Title: Serum metabolites of fasted diabetic dogs compared with fasted healthy dogs

Serum from adult dogs with spontaneous diabetes was compared with serum from healthy dogs, breed-matched where possible, all sampled after fasting. Diabetes in dogs is typically insulin-deficient and resembles human type 1 diabetes. A targeted panel measured amino acids and tryptophan metabolites, including kynurenine-pathway products and the gut-microbe-derived indoxyl sulfate.

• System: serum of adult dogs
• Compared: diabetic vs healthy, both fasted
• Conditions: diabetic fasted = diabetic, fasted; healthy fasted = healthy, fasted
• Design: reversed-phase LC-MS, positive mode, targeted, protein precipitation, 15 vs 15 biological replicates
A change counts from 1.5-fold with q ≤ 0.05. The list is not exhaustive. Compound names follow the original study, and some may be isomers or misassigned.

Of 20 compounds compared, 5 were higher and 3 lower in “diabetic fasted” than in “healthy fasted”.

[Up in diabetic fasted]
compound	fold	consistent_replicates
2-Hydroxyisobutyric acid	5.3-fold	13/15
GABA	2.5-fold	13/15
Citramalic acid	2.2-fold	12/15
Valine	1.9-fold	14/15
Isoleucine	1.7-fold	14/15

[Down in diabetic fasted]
name	fold	consistent_replicates
Indoxyl sulfate	4-fold	15/15
Anthranilic acid	1.9-fold	15/15
Kynurenine	1.6-fold	13/15

2-Hydroxyisobutyric acid rises most, alongside the branched-chain amino acids valine and isoleucine, a pattern often linked to insulin deficiency and altered ketone and amino acid catabolism. Indoxyl sulfate, kynurenine and anthranilic acid are lower in diabetic dogs. Diabetic dogs may have been receiving insulin and other drugs, so treatment effects cannot be separated from the disease.